Title: Chaetomium thermophilum U4/U6 snRNA-associated-splicing factor PRP24 (CTHT_0047040) [G0S9S9]

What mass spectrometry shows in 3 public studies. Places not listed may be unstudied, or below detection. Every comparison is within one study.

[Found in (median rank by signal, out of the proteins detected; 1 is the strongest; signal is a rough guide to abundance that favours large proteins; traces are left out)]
mycelium	rank 530 of 3700 (1 study)
cultured cells	rank 2400 of 5000 (1 study)

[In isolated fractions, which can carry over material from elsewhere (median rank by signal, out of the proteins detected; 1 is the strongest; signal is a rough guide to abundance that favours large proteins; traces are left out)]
cultured cells, high-molecular-weight SEC fractions	rank 690 of 3000 (1 study)